## TG 18:2_34:3

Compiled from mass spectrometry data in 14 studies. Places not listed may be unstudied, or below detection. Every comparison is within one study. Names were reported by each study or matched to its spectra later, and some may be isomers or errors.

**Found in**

- blood plasma (Homo sapiens) — 3 studies
- liver (Mus musculus) — 2 studies
- blood serum (Bos taurus) — 1 study
- blood serum (Homo sapiens) — 1 study
- umbilical cord blood plasma (Homo sapiens) — 1 study
- A549 cells (Homo sapiens) — 1 study
- liver tumor (Mus musculus) — 1 study
- blood plasma (Mus musculus) — 1 study
- white adipose tissue (Myotis lucifugus) — 1 study
- liver (Rattus norvegicus) — 1 study

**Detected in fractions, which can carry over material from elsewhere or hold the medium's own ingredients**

- SH-SY5Y cells, endolysosomes (Homo sapiens) — 1 study

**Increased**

- doxycycline vs no doxycycline, luciferase construct, in human A549 lung cancer cells with doxycycline-inducible NRF2 shRNA and rescue construct: 1.6x (n=4)
- long-chain triglyceride ketogenic diet vs control diet, in plasma of mice bearing A375 human melanoma xenografts: 2.4x (n=11)
- LCT-MCT ketogenic diet vs control diet, in plasma of mice bearing A375 human melanoma xenografts: 2x (n=10)
- long-chain triglyceride ketogenic diet vs control diet, in plasma of mice bearing WM3000 human melanoma xenografts: 4.2x (n=12)
- LCT-MCT ketogenic diet vs control diet, in plasma of mice bearing WM3000 human melanoma xenografts: 4x (n=12)
- TLR2 ligand (48 h) vs no ligand, both preloaded with acetylated LDL, in bone marrow-derived macrophages from male C57BL/6J mice: 2x (n=4)
- TLR3 ligand (48 h) vs no ligand, both preloaded with acetylated LDL, in bone marrow-derived macrophages from male C57BL/6J mice: 7.5x (n=4)
- TLR4 ligand (48 h) vs no ligand, both preloaded with acetylated LDL, in bone marrow-derived macrophages from male C57BL/6J mice: 36x (n=4)
- TLR7 ligand (48 h) vs no ligand, both preloaded with acetylated LDL, in bone marrow-derived macrophages from male C57BL/6J mice: 23x (n=4)
- TLR9 ligand (48 h) vs no ligand, both preloaded with acetylated LDL, in bone marrow-derived macrophages from male C57BL/6J mice: 3.5x (n=4)